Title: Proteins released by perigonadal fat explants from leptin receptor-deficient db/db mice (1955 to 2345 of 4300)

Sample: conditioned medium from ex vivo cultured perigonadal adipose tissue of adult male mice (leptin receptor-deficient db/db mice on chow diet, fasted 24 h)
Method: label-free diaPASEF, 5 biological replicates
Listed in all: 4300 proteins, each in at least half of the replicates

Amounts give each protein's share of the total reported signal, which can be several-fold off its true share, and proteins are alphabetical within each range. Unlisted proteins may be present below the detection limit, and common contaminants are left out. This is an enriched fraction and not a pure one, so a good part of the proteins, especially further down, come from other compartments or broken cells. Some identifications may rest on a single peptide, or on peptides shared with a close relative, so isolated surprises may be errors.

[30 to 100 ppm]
Abcf1, ATP-binding cassette sub-family F member 1: annotated in: cytoplasm and nucleus
Abraxas2, BRISC complex subunit Abraxas 2: annotated in: cytoplasm and nucleus
Acap2, Arf-GAP with coiled-coil, ANK repeat and PH domain-containing protein 2: annotated in: endosome membrane and cell membrane
Acsf3, Malonate--CoA ligase ACSF3, mitochondrial: annotated in: mitochondrion
Actl6a, Actin-like protein 6A: annotated in: nucleus
Adamts4, A disintegrin and metalloproteinase with thrombospondin motifs 4: annotated in: secreted and extracellular space
Add3, Gamma-adducin: annotated in: cytoplasm and cytoskeleton
Afdn, Afadin: annotated in: cell junction and adherens junction
Akt1, RAC-alpha serine/threonine-protein kinase: annotated in: cytoplasm and nucleus
Aldob, Fructose-bisphosphate aldolase B: annotated in: cytoplasm and cytosol
Alyref, THO complex subunit 4: annotated in: nucleus and cytoplasm
Amdhd2, N-acetylglucosamine-6-phosphate deacetylase
Amy2a5, Pancreatic alpha-amylase 2a5: annotated in: secreted and extracellular space
Ankfy1, Rabankyrin-5: annotated in: cytoplasm and endosome membrane
Ankrd13a, Ankyrin repeat domain-containing protein 13A: annotated in: cell membrane and late endosome
Anks1a, Ankyrin repeat and SAM domain-containing protein 1A: annotated in: cytoplasm and cell projection
Ap3s1, AP-3 complex subunit sigma-1: annotated in: Golgi and cytoplasmic vesicle membrane
Apoc1, Apolipoprotein C-I: annotated in: secreted
Apod, Apolipoprotein D: annotated in: secreted
Arf5, ADP-ribosylation factor 5: annotated in: Golgi and cytoplasm
Arfgap1, ADP-ribosylation factor GTPase-activating protein 1: annotated in: cytoplasm and Golgi
Arhgap18, Rho GTPase-activating protein 18: annotated in: cytoplasm
Arhgap25, Rho GTPase-activating protein 25
Arhgef7, Rho guanine nucleotide exchange factor 7: annotated in: cell junction and focal adhesion
Arih1, E3 ubiquitin-protein ligase ARIH1: annotated in: cytoplasm and nucleus
Arih2, E3 ubiquitin-protein ligase ARIH2: annotated in: nucleus and cytoplasm
Arl6ip1, ADP-ribosylation factor-like protein 6-interacting protein 1: annotated in: endomembrane system and endoplasmic reticulum
Armc1, Armadillo repeat-containing protein 1: annotated in: cytoplasm and mitochondrion
Armh3, Armadillo-like helical domain-containing protein 3: annotated in: Golgi and cytoplasm
Arpin, Arpin: annotated in: cell projection and lamellipodium
Aspscr1, Tether containing UBX domain for GLUT4: annotated in: endomembrane system and endoplasmic reticulum
Atg12, Ubiquitin-like protein ATG12: annotated in: cytoplasm and preautophagosomal structure membrane
Atp1b3, Sodium/potassium-transporting ATPase subunit beta-3: annotated in: apical cell membrane and basolateral cell membrane
Atp5f1a, ATP synthase F(1) complex subunit alpha, mitochondrial: annotated in: mitochondrion and cell membrane
Atp5me, ATP synthase F(0) complex subunit e, mitochondrial: annotated in: mitochondrion
Atp9a, Probable phospholipid-transporting ATPase IIA: annotated in: early endosome membrane and recycling endosome membrane
Babam2, BRISC and BRCA1-A complex member 2: annotated in: cytoplasm and nucleus
Baiap2, BAR/IMD domain-containing adapter protein 2: annotated in: cytoplasm and membrane
Bclaf1, Bcl-2-associated transcription factor 1: annotated in: cytoplasm and nucleus
Bnip2, BCL2/adenovirus E1B 19 kDa protein-interacting protein 2: annotated in: cytoplasm and perinuclear region
Borcs5, BLOC-1-related complex subunit 5: annotated in: lysosome
Bpgm, Bisphosphoglycerate mutase
Brk1, Protein BRICK1: annotated in: cytoplasm and cytoskeleton
Bud31, Protein BUD31 homolog: annotated in: nucleus
Bzw2, eIF5-mimic protein 1: annotated in: cytoplasm
C1ra, Complement C1r-A subcomponent: annotated in: secreted and cell surface
C8g, Complement component C8 gamma chain: annotated in: secreted and target cell membrane
Camk2d, Calcium/calmodulin-dependent protein kinase type II subunit delta: annotated in: cell membrane and sarcolemma
Cav2, Caveolin-2: annotated in: nucleus and cytoplasm
Cbx3, Chromobox protein homolog 3: annotated in: nucleus
Ccdc25, Coiled-coil domain-containing protein 25: annotated in: cell membrane and endomembrane system
Ccl7, C-C motif chemokine 7: annotated in: secreted
Ccl8, C-C motif chemokine 8: annotated in: secreted
Cd47, Leukocyte surface antigen CD47: annotated in: cell membrane
Cd55, Complement decay-accelerating factor, GPI-anchored: annotated in: cell membrane
Cd74, H-2 class II histocompatibility antigen gamma chain: annotated in: late endosome and lysosome
Cda, Cytidine deaminase
Cdc42ep4, Cdc42 effector protein 4: annotated in: endomembrane system and cytoplasm
Cdk5, Cyclin-dependent kinase 5: annotated in: nucleus and cytoplasm
Celf2, CUGBP Elav-like family member 2: annotated in: nucleus and cytoplasm
Cfap36, Cilia- and flagella-associated protein 36: annotated in: nucleus and cytoplasm
Chchd3, MICOS complex subunit Mic19: annotated in: mitochondrion and cytoplasm
Ciao1, Probable cytosolic iron-sulfur protein assembly protein CIAO1: annotated in: cytoplasm
Clpp, ATP-dependent Clp protease proteolytic subunit, mitochondrial: annotated in: mitochondrion
Cmas, N-acylneuraminate cytidylyltransferase: annotated in: nucleus
Cmc2, COX assembly mitochondrial protein 2 homolog: annotated in: mitochondrion
Cnn2, Calponin-2
Coa7, Cytochrome c oxidase assembly factor 7: annotated in: mitochondrion
Col6a2, Collagen alpha-2(VI) chain: annotated in: secreted and extracellular space
Commd2, COMM domain-containing protein 2: annotated in: cytoplasm
Commd4, COMM domain-containing protein 4: annotated in: cytoplasm and nucleus
Commd5, COMM domain-containing protein 5: annotated in: nucleus and cytoplasm
Copg2, Coatomer subunit gamma-2: annotated in: cytoplasm and cytosol
Cstf3, Cleavage stimulation factor subunit 3: annotated in: nucleus
Ctbs, Di-N-acetylchitobiase: annotated in: lysosome
Ctdspl, CTD small phosphatase-like protein: annotated in: nucleus
Cul4a, Cullin-4A
Cxcl3, C-X-C motif chemokine 3: annotated in: secreted
Cyp20a1, Cytochrome P450 20A1: annotated in: membrane
Cyria, CYFIP-related Rac1 interactor A: annotated in: membrane
D3Ertd751e, UPF0462 protein C4orf33 homolog
Dbt, Lipoamide acyltransferase component of branched-chain alpha-keto acid dehydrogenase complex, mitochondrial: annotated in: mitochondrion
Dctn5, Dynactin subunit 5: annotated in: cytoplasm and cytoskeleton
Ddx19a, ATP-dependent RNA helicase DDX19A: annotated in: cytoplasm and nucleus
Dek, Protein DEK: annotated in: nucleus
Dhps, Deoxyhypusine synthase
Dhrs7, Dehydrogenase/reductase SDR family member 7: annotated in: endoplasmic reticulum
Dnajb11, DnaJ homolog subfamily B member 11: annotated in: endoplasmic reticulum
Dnajc1, DnaJ homolog subfamily C member 1: annotated in: endoplasmic reticulum and nucleus
Dnajc7, DnaJ homolog subfamily C member 7: annotated in: cytoplasm and nucleus
Dnase2, Deoxyribonuclease-2-alpha: annotated in: lysosome
Dpep2, Dipeptidase 2: annotated in: membrane
Dtd2, D-aminoacyl-tRNA deacylase 2: annotated in: cytoplasm
Dync1li1, Cytoplasmic dynein 1 light intermediate chain 1: annotated in: cytoplasm and chromosome
Ear2, Eosinophil cationic protein 2: annotated in: cytoplasmic granule
Echdc3, Enoyl-CoA hydratase domain-containing protein 3, mitochondrial: annotated in: mitochondrion
Eci2, Enoyl-CoA delta isomerase 2: annotated in: mitochondrion and peroxisome
Ecpas, Proteasome adapter and scaffold protein ECM29: annotated in: endoplasmic reticulum and endosome
Eef1akmt1, EEF1A lysine methyltransferase 1: annotated in: cytoplasm
Efna5, Ephrin-A5: annotated in: cell membrane and membrane
Eif2b2, Translation initiation factor eIF2B subunit beta: annotated in: cytoplasm and cytosol
Eif2d, Eukaryotic translation initiation factor 2D: annotated in: cytoplasm
Eif3h, Eukaryotic translation initiation factor 3 subunit H: annotated in: cytoplasm
Eif4a2, Eukaryotic initiation factor 4A-II
Eml2, Echinoderm microtubule-associated protein-like 2: annotated in: cytoplasm and cytoskeleton
Engase, Cytosolic endo-beta-N-acetylglucosaminidase: annotated in: cytoplasm and cytosol
Ensa, Alpha-endosulfine: annotated in: cytoplasm
Epb41l1, Band 4.1-like protein 1: annotated in: cytoplasm and cytoskeleton
Erc1, ELKS/Rab6-interacting/CAST family member 1: annotated in: cytoplasm and cytoskeleton
Fam107b, Protein FAM107B
Fam136a, Protein FAM136A
Fam3c, Protein FAM3C: annotated in: secreted and cytoplasmic vesicle
Fau, Ubiquitin-like FUBI-ribosomal protein eS30 fusion protein: annotated in: nucleus and cytoplasm
Fbn1, Fibrillin-1: annotated in: secreted and extracellular space
Fbxo4, F-box only protein 4: annotated in: cytoplasm
Fggy, FGGY carbohydrate kinase domain-containing protein
Fkbp9, Peptidyl-prolyl cis-trans isomerase FKBP9: annotated in: endoplasmic reticulum
Flad1, FAD synthase: annotated in: cytoplasm
Flii, Protein flightless-1 homolog: annotated in: nucleus and cytoplasm
Fnbp1, Formin-binding protein 1: annotated in: cytoplasm and cytoskeleton
Fntb, Protein farnesyltransferase subunit beta
Fto, Alpha-ketoglutarate-dependent dioxygenase FTO: annotated in: nucleus and cytoplasm
Fubp1, Far upstream element-binding protein 1: annotated in: nucleus
Fxr2, RNA-binding protein FXR2: annotated in: cytoplasm and cytoplasmic ribonucleoprotein granule
Galns, N-acetylgalactosamine-6-sulfatase: annotated in: lysosome
Ganab, Neutral alpha-glucosidase AB: annotated in: endoplasmic reticulum and Golgi
Ganc, Neutral alpha-glucosidase C
Ghr, Growth hormone receptor: annotated in: cell membrane and secreted
Glrx5, Glutaredoxin-related protein 5, mitochondrial: annotated in: mitochondrion
Gmpr, GMP reductase 1
Golga5, Golgin subfamily A member 5: annotated in: Golgi
Golph3, Golgi phosphoprotein 3: annotated in: Golgi and mitochondrion
Golph3l, Golgi phosphoprotein 3-like: annotated in: Golgi
Golt1b, Vesicle transport protein GOT1B: annotated in: Golgi
Gopc, Golgi-associated PDZ and coiled-coil motif-containing protein: annotated in: cytoplasm and Golgi
Gosr1, Golgi SNAP receptor complex member 1: annotated in: Golgi
Gpc4, Glypican-4: annotated in: cell membrane and secreted
Gpx7, Glutathione peroxidase 7: annotated in: secreted
Gsk3b, Glycogen synthase kinase-3 beta: annotated in: cytoplasm and nucleus
Gstt1, Glutathione S-transferase theta-1: annotated in: cytoplasm and nucleus
Gys1, Glycogen [starch] synthase, muscle
Gys2, Glycogen [starch] synthase, liver
H1-3, Histone H1.3: annotated in: nucleus and chromosome
Hbb-y, Hemoglobin subunit epsilon-Y2
Hbs1l, HBS1-like protein: annotated in: cytoplasm
Hdac2, Histone deacetylase 2: annotated in: nucleus and cytoplasm
Heatr3, HEAT repeat-containing protein 3
Herc4, Probable E3 ubiquitin-protein ligase HERC4: annotated in: cytoplasm and cytosol
Hmgn2, Non-histone chromosomal protein HMG-17: annotated in: nucleus and cytoplasm
Hook3, Protein Hook homolog 3: annotated in: cytoplasm and cytoskeleton
Hsd11b1, 11-beta-hydroxysteroid dehydrogenase 1: annotated in: endoplasmic reticulum
Hsd17b8, (3R)-3-hydroxyacyl-CoA dehydrogenase: annotated in: mitochondrion
Hsdl2, Hydroxysteroid dehydrogenase-like protein 2: annotated in: peroxisome and mitochondrion
Hspb8, Heat shock protein beta-8: annotated in: cytoplasm and nucleus
Hspbp1, Hsp70-binding protein 1
Huwe1, E3 ubiquitin-protein ligase HUWE1: annotated in: cytoplasm and nucleus
Hykk, Hydroxylysine kinase: annotated in: cytoplasm
Icam1, Intercellular adhesion molecule 1: annotated in: membrane
Icoslg, ICOS ligand: annotated in: cell membrane
Idnk, Probable gluconokinase
Ifi30, Gamma-interferon-inducible lysosomal thiol reductase: annotated in: secreted and lysosome
Ifnar2, Interferon alpha/beta receptor 2: annotated in: cell membrane and secreted
Ift20, Intraflagellar transport protein 20 homolog: annotated in: Golgi and cytoplasm
Ighg2a/Ighg, Immunoglobulin heavy constant gamma 2A: annotated in: cell membrane
Iglc2, Ig lambda-2 chain C region
Inhba, Inhibin beta A chain: annotated in: secreted
Inpp1, Inositol polyphosphate 1-phosphatase
Irgq, Immunity-related GTPase family Q protein: annotated in: lysosome and cytoplasmic vesicle
Ist1, IST1 homolog: annotated in: cytoplasmic vesicle and cytoplasm
Itm2b, Integral membrane protein 2B: annotated in: Golgi and cell membrane
Jag1, Protein jagged-1: annotated in: membrane and cell membrane
Kpna6, Importin subunit alpha-7: annotated in: cytoplasm
Krt8, Keratin, type II cytoskeletal 8: annotated in: cytoplasm and nucleus
Lancl1, Glutathione S-transferase LANCL1: annotated in: cytoplasm and cell membrane
Ldah, Lipid droplet-associated hydrolase: annotated in: lipid droplet and endoplasmic reticulum
Lhpp, Phospholysine phosphohistidine inorganic pyrophosphate phosphatase: annotated in: cytoplasm and nucleus
Lnpk, Endoplasmic reticulum junction formation protein lunapark: annotated in: endoplasmic reticulum
Lpgat1, Acyl-CoA:lysophosphatidylglycerol acyltransferase 1: annotated in: endoplasmic reticulum
Lrrc57, Leucine-rich repeat-containing protein 57: annotated in: membrane
Lsm12, Protein LSM12: annotated in: cytoplasm
Lsm6, U6 snRNA-associated Sm-like protein LSm6: annotated in: cytoplasm and nucleus
Luc7l2, Putative RNA-binding protein Luc7-like 2: annotated in: nucleus and nucleoplasm
Macroh2a1, Core histone macro-H2A.1: annotated in: nucleus and chromosome
Man2c1, Alpha-mannosidase 2C1: annotated in: cytoplasm
Map1b, Microtubule-associated protein 1B: annotated in: cytoplasm and cytoskeleton
Map3k20, Mitogen-activated protein kinase kinase kinase 20: annotated in: cytoplasm and nucleus
Map6, Microtubule-associated protein 6: annotated in: cytoplasm and cytoskeleton
Mapre3, Microtubule-associated protein RP/EB family member 3: annotated in: cytoplasm and cytoskeleton
Mavs, Mitochondrial antiviral-signaling protein: annotated in: mitochondrion and peroxisome
Mesd, LRP chaperone MESD: annotated in: endoplasmic reticulum
Mgp, Matrix Gla protein: annotated in: secreted
Mia2, Melanoma inhibitory activity protein 2: annotated in: endoplasmic reticulum
Mical1, [F-actin]-monooxygenase MICAL1: annotated in: cytoplasm and cytoskeleton
Mix23, Protein MIX23
Mmp19, Matrix metalloproteinase-19: annotated in: cell membrane and secreted
Morf4l1, Mortality factor 4-like protein 1: annotated in: nucleus
Mpdz, Multiple PDZ domain protein: annotated in: cell membrane and apical cell membrane
Mprip, Myosin phosphatase Rho-interacting protein: annotated in: cytoplasm and cytoskeleton
Mtmr9, Myotubularin-related protein 9: annotated in: cytoplasm and cell projection
Mtres1, Mitochondrial transcription rescue factor 1: annotated in: mitochondrion
Mtus1, Microtubule-associated tumor suppressor 1 homolog: annotated in: mitochondrion and Golgi
Mup17, Major urinary protein 17: annotated in: secreted
Mvd, Diphosphomevalonate decarboxylase: annotated in: cytoplasm
Mydgf, Myeloid-derived growth factor: annotated in: secreted and endoplasmic reticulum
Myl1, Myosin light chain 1/3, skeletal muscle isoform
Myl4, Myosin light chain 4
Myof, Myoferlin: annotated in: cell membrane and nucleus
Naa15, N-alpha-acetyltransferase 15, NatA auxiliary subunit: annotated in: cytoplasm and nucleus
Naa20, N-alpha-acetyltransferase 20: annotated in: cytoplasm and nucleus
Naa25, N-alpha-acetyltransferase 25, NatB auxiliary subunit: annotated in: cytoplasm
Naaa, N-acylethanolamine-hydrolyzing acid amidase: annotated in: lysosome and membrane
Nadk, NAD kinase
Natd1, Protein NATD1
Nckap1, Nck-associated protein 1: annotated in: cell membrane and cell projection
Ndrg1, Protein NDRG1: annotated in: cytoplasm and cytosol
Ndufs6, NADH dehydrogenase [ubiquinone] iron-sulfur protein 6, mitochondrial: annotated in: mitochondrion
Necap1, Adaptin ear-binding coat-associated protein 1: annotated in: cytoplasmic vesicle and clathrin-coated vesicle membrane
Nedd4l, E3 ubiquitin-protein ligase NEDD4-like: annotated in: cytoplasm and Golgi
Ngly1, Peptide-N(4)-(N-acetyl-beta-glucosaminyl)asparagine amidase: annotated in: cytoplasm
Nhlrc3, NHL repeat-containing protein 3
Nsdhl, Sterol-4-alpha-carboxylate 3-dehydrogenase, decarboxylating: annotated in: endoplasmic reticulum and lipid droplet
Nt5dc1, 5'-nucleotidase domain-containing protein 1
Nucb2, Nucleobindin-2: annotated in: cytoplasm and perikaryon
Nucks1, Nuclear ubiquitous casein and cyclin-dependent kinase substrate 1: annotated in: nucleus and chromosome
Nudcd1, NudC domain-containing protein 1: annotated in: cytoplasm and nucleus
Nup98, Nuclear pore complex protein Nup98-Nup96: annotated in: nucleus and nuclear pore complex
Opa3, Optic atrophy 3 protein homolog: annotated in: mitochondrion
Oplah, 5-oxoprolinase: annotated in: cytoplasm and cytosol
Paip2, Polyadenylate-binding protein-interacting protein 2: annotated in: cytoplasm
Pctp, Phosphatidylcholine transfer protein: annotated in: cytoplasm
Pde3b, cGMP-inhibited 3',5'-cyclic phosphodiesterase 3B: annotated in: membrane
Pdhb, Pyruvate dehydrogenase E1 component subunit beta, mitochondrial: annotated in: mitochondrion
Pecam1, Platelet endothelial cell adhesion molecule: annotated in: cell membrane and membrane raft
Pfdn5, Prefoldin subunit 5: annotated in: nucleus
Pfn2, Profilin-2: annotated in: cytoplasm and cytoskeleton
Pfn3, Profilin-3: annotated in: cytoplasm and cytoskeleton
Pgghg, Protein-glucosylgalactosylhydroxylysine glucosidase
Pgrmc2, Membrane-associated progesterone receptor component 2: annotated in: membrane and nucleus
Phactr4, Phosphatase and actin regulator 4: annotated in: cytoplasm and cell projection
Phax, Phosphorylated adapter RNA export protein: annotated in: nucleus and nucleoplasm
Pkn1, Serine/threonine-protein kinase N1: annotated in: cytoplasm and nucleus
Pla2g15, Lysosomal phospholipase A and acyltransferase: annotated in: secreted and lysosome
Plbd1, Phospholipase B-like 1: annotated in: lysosome
Plcb3, 1-phosphatidylinositol 4,5-bisphosphate phosphodiesterase beta-3: annotated in: cytoplasm and membrane
Pmpca, Mitochondrial-processing peptidase subunit alpha: annotated in: mitochondrion
Ppif, Peptidyl-prolyl cis-trans isomerase F, mitochondrial: annotated in: mitochondrion
Ppil3, Peptidyl-prolyl cis-trans isomerase-like 3
Ppm1g, Protein phosphatase 1G: annotated in: nucleus and membrane
Ppp1cc, Serine/threonine-protein phosphatase PP1-gamma catalytic subunit: annotated in: cytoplasm and nucleus
Ppp1r14b, Protein phosphatase 1 regulatory subunit 14B: annotated in: cytoplasm
Ppp2r2d, Serine/threonine-protein phosphatase 2A 55 kDa regulatory subunit B delta isoform: annotated in: cytoplasm
Ppp4c, Serine/threonine-protein phosphatase 4 catalytic subunit: annotated in: cytoplasm and nucleus
Pqbp1, Polyglutamine-binding protein 1: annotated in: nucleus and cytoplasmic granule
Prcp, Lysosomal Pro-X carboxypeptidase: annotated in: lysosome
Prkab1, 5'-AMP-activated protein kinase subunit beta-1
Prkab2, 5'-AMP-activated protein kinase subunit beta-2
Prkacb, cAMP-dependent protein kinase catalytic subunit beta: annotated in: cytoplasm and cell membrane
Prpsap1, Phosphoribosyl pyrophosphate synthase-associated protein 1
Prss23, Serine protease 23: annotated in: secreted
Pten, Phosphatidylinositol 3,4,5-trisphosphate 3-phosphatase and dual-specificity protein phosphatase PTEN: annotated in: cytoplasm and nucleus
Ptgr3, Prostaglandin reductase-3: annotated in: peroxisome
Ptpn1, Tyrosine-protein phosphatase non-receptor type 1: annotated in: endoplasmic reticulum
Ptpn23, Tyrosine-protein phosphatase non-receptor type 23: annotated in: nucleus and cytoplasm
Pxn, Paxillin: annotated in: cytoplasm and cytoskeleton
Pycr3, Pyrroline-5-carboxylate reductase 3: annotated in: cytoplasm
Rab11fip5, Rab11 family-interacting protein 5: annotated in: cytoplasm and recycling endosome membrane
Rab22a, Ras-related protein Rab-22A: annotated in: endosome membrane and cell membrane
Rab8a, Ras-related protein Rab-8A: annotated in: cell membrane and Golgi
Rabif, Guanine nucleotide exchange factor MSS4
Rabl6, Rab-like protein 6: annotated in: nucleus and cytoplasm
Ralb, Ras-related protein Ral-B: annotated in: cell membrane and midbody
Ralbp1, RalA-binding protein 1: annotated in: cell membrane and cytoplasm
Rbbp4, Histone-binding protein RBBP4: annotated in: nucleus and chromosome
Rbm12, RNA-binding protein 12: annotated in: nucleus
Rcc1, Regulator of chromosome condensation: annotated in: nucleus and chromosome
Rcn1, Reticulocalbin-1: annotated in: endoplasmic reticulum
Rcn3, Reticulocalbin-3: annotated in: endoplasmic reticulum
Retreg3, Reticulophagy regulator 3: annotated in: endoplasmic reticulum
Rhob, Rho-related GTP-binding protein RhoB: annotated in: late endosome membrane and cell membrane
Rnase4, Ribonuclease 4: annotated in: secreted
Rnf14, E3 ubiquitin-protein ligase RNF14: annotated in: cytoplasm and nucleus
Rpl10, Large ribosomal subunit protein uL16: annotated in: cytoplasm
Rpl13a, Large ribosomal subunit protein uL13: annotated in: cytoplasm
Rpl21, Large ribosomal subunit protein eL21: annotated in: cytoplasm and cytosol
Rpl23, Large ribosomal subunit protein uL14: annotated in: cytoplasm
Rpl23a, Large ribosomal subunit protein uL23: annotated in: cytoplasm and nucleus
Rpl32, Large ribosomal subunit protein eL32: annotated in: cytoplasm
Rpl35, Large ribosomal subunit protein uL29: annotated in: cytoplasm
Rpl35a, Large ribosomal subunit protein eL33: annotated in: cytoplasm
Rpl36a, Large ribosomal subunit protein eL42: annotated in: cytoplasm
Rpl38, Large ribosomal subunit protein eL38: annotated in: cytoplasm
Rpl8, Large ribosomal subunit protein uL2: annotated in: cytoplasm
Rpl9, Large ribosomal subunit protein uL6: annotated in: cytoplasm
Rps2, Small ribosomal subunit protein uS5: annotated in: cytoplasm and nucleus
Rps23, Small ribosomal subunit protein uS12: annotated in: cytoplasm and cytosol
Rps6, Small ribosomal subunit protein eS6: annotated in: cytoplasm and nucleus
Rragc, Ras-related GTP-binding protein C: annotated in: cytoplasm and nucleus
Rufy1, RUN and FYVE domain-containing protein 1: annotated in: early endosome membrane
Ruvbl2, RuvB-like 2: annotated in: nucleus and nucleoplasm
S100a16, Protein S100-A16: annotated in: nucleus and nucleolus
Sash1, SAM and SH3 domain-containing protein 1: annotated in: cytoplasm
Scly, Selenocysteine lyase: annotated in: cytoplasm and cytosol
Scrn3, Secernin-3
Scyl2, SCY1-like protein 2: annotated in: cytoplasmic vesicle and clathrin-coated vesicle
Sec16a, Protein transport protein Sec16A: annotated in: endoplasmic reticulum and Golgi
Sec23b, Protein transport protein Sec23B: annotated in: cytoplasmic vesicle and copii-coated vesicle membrane
Serhl, Serine hydrolase-like protein: annotated in: cytoplasm and perinuclear region
Serpina10, Protein Z-dependent protease inhibitor: annotated in: secreted
Serpina3c, Serine protease inhibitor A3C: annotated in: secreted
Serpina3f, Serine protease inhibitor A3F
Setd3, Actin-histidine N-methyltransferase: annotated in: cytoplasm and nucleus
Sf3b6, Splicing factor 3B subunit 6: annotated in: nucleus
Sfr1, Swi5-dependent recombination DNA repair protein 1 homolog: annotated in: nucleus
Sgcb, Beta-sarcoglycan: annotated in: cell membrane and sarcolemma
Sh2b2, SH2B adapter protein 2: annotated in: cytoplasm and cell membrane
Shoc2, Leucine-rich repeat protein SHOC-2: annotated in: cytoplasm and nucleus
Shroom2, Protein Shroom2: annotated in: apical cell membrane and cell junction
Sil1, Nucleotide exchange factor SIL1: annotated in: endoplasmic reticulum
Sirt2, NAD-dependent protein deacetylase sirtuin-2: annotated in: nucleus and cytoplasm
Sirt5, NAD-dependent protein deacylase sirtuin-5, mitochondrial: annotated in: mitochondrion and cytoplasm
Slc25a4, ADP/ATP translocase 1: annotated in: mitochondrion and membrane
Slc4a2, Anion exchange protein 2: annotated in: apical cell membrane and basolateral cell membrane
Slc9a1, Sodium/hydrogen exchanger 1: annotated in: cell membrane and basolateral cell membrane
Smap, Small acidic protein
Smap2, Stromal membrane-associated protein 2: annotated in: cytoplasm
Snf8, Vacuolar-sorting protein SNF8: annotated in: cytoplasm and endosome membrane
Snrnp200, U5 small nuclear ribonucleoprotein 200 kDa helicase: annotated in: nucleus
Snrpa1, U2 small nuclear ribonucleoprotein A': annotated in: nucleus
Snta1, Alpha-1-syntrophin: annotated in: cell membrane and sarcolemma
Snu13, NHP2-like protein 1: annotated in: nucleus and nucleolus
Sorbs2, Sorbin and SH3 domain-containing protein 2: annotated in: cytoplasm and perinuclear region
Spon1, Spondin-1: annotated in: secreted and extracellular space
Spp2, Secreted phosphoprotein 24: annotated in: secreted
Sri, Sorcin: annotated in: cytoplasm and sarcoplasmic reticulum membrane
Stat3, Signal transducer and activator of transcription 3: annotated in: cytoplasm and nucleus
Strn3, Striatin-3: annotated in: cytoplasm and membrane
Stx2, Syntaxin-2: annotated in: membrane
Stx6, Syntaxin-6: annotated in: Golgi and recycling endosome membrane
Stxbp1, Syntaxin-binding protein 1: annotated in: cytoplasm and cytosol
Stxbp2, Syntaxin-binding protein 2
Svil, Supervillin: annotated in: cell membrane and cytoplasm
Swap70, Switch-associated protein 70: annotated in: cytoplasm and cell membrane
Tbc1d22a, TBC1 domain family member 22A
Tbc1d4, TBC1 domain family member 4: annotated in: cytoplasm
Tbce, Tubulin-specific chaperone E: annotated in: cytoplasm and cytoskeleton
Tenm4, Teneurin-4: annotated in: cell membrane and cell projection
Tgfbr3, Transforming growth factor beta receptor type 3: annotated in: cell membrane and secreted
Thumpd1, THUMP domain-containing protein 1
Thyn1, Thymocyte nuclear protein 1: annotated in: nucleus
Tiprl, TIP41-like protein: annotated in: cytoplasm
Tjp2, Tight junction protein 2: annotated in: cell junction and adherens junction
Tmf1, TATA element modulatory factor: annotated in: cytoplasm and nucleus
Tmsb10, Thymosin beta-10: annotated in: cytoplasm and cytoskeleton
Tomm34, Mitochondrial import receptor subunit TOM34: annotated in: cytoplasm and mitochondrion
Tpr, Nucleoprotein TPR: annotated in: nucleus and nuclear pore complex
Tpsb2, Tryptase beta-2: annotated in: secreted
Trim16, Tripartite motif-containing protein 16: annotated in: cytoplasm
Trip10, Cdc42-interacting protein 4: annotated in: cytoplasm and cytoskeleton
Trmt5, tRNA (guanine(37)-N(1))-methyltransferase: annotated in: mitochondrion and nucleus
Ttc1, Tetratricopeptide repeat protein 1
Tubb6, Tubulin beta-6 chain: annotated in: cytoplasm and cytoskeleton
Txnl4a, Thioredoxin-like protein 4A: annotated in: nucleus
Ubac1, Ubiquitin-associated domain-containing protein 1: annotated in: cytoplasm
Ubap1, Ubiquitin-associated protein 1: annotated in: cytoplasm and cytosol
Ubap2l, Ubiquitin-associated protein 2-like: annotated in: nucleus and chromosome
Ube2j1, Ubiquitin-conjugating enzyme E2 J1: annotated in: endoplasmic reticulum
Ube4a, Ubiquitin conjugation factor E4 A: annotated in: cytoplasm
Ubqln4, Ubiquilin-4: annotated in: nucleus and cytoplasm
Ubr4, E3 ubiquitin-protein ligase UBR4: annotated in: cytoplasm and cytoskeleton
Ubxn4, UBX domain-containing protein 4: annotated in: endoplasmic reticulum and nucleus
Uchl1, Ubiquitin carboxyl-terminal hydrolase isozyme L1: annotated in: cytoplasm and endoplasmic reticulum
Ugdh, UDP-glucose 6-dehydrogenase
Uggt1, UDP-glucose:glycoprotein glucosyltransferase 1: annotated in: endoplasmic reticulum
Upf1, Regulator of nonsense transcripts 1: annotated in: cytoplasm and p-body
Uqcrfs1, Cytochrome b-c1 complex subunit Rieske, mitochondrial: annotated in: mitochondrion
Usp13, Ubiquitin carboxyl-terminal hydrolase 13: annotated in: cytoplasm
Usp47, Ubiquitin carboxyl-terminal hydrolase 47: annotated in: cytoplasm
Usp9x, Ubiquitin carboxyl-terminal hydrolase 9X: annotated in: cytoplasm and cytosol
Vnn1, Pantetheinase: annotated in: cell membrane
Vps35l, VPS35 endosomal protein-sorting factor-like: annotated in: membrane and endosome
Vwf, von Willebrand factor: annotated in: secreted and extracellular space
Was, Actin nucleation-promoting factor WAS: annotated in: cytoplasm and cytoskeleton
Washc5, WASH complex subunit 5: annotated in: cytoplasm and cytosol
Wbp2, WW domain-binding protein 2: annotated in: cytoplasm and nucleus
Wdr44, WD repeat-containing protein 44: annotated in: cytoplasm and cytosol
Xpnpep3, Xaa-Pro aminopeptidase 3: annotated in: mitochondrion and cytoplasm
Yme1l1, ATP-dependent zinc metalloprotease YME1L1: annotated in: mitochondrion
Zc3h15, Zinc finger CCCH domain-containing protein 15: annotated in: cytoplasm and nucleus
Zfand1, AN1-type zinc finger protein 1: annotated in: cytoplasm and stress granule
Znf185, Zinc finger protein 185: annotated in: cytoplasm and cytoskeleton
Znrf2, E3 ubiquitin-protein ligase ZNRF2: annotated in: endosome membrane and lysosome